**Hematoporphyrin**

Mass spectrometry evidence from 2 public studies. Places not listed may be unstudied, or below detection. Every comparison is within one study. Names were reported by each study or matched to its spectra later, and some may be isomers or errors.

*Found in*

blood serum (Homo sapiens) [1 study]
feces (Mus musculus) [1 study]

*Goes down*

high-cellulose purified diet vs low-fiber purified diet, both with anti-PD-1 [feces of female C57BL/6J mice bearing subcutaneous tumors]: 2-fold (n=6)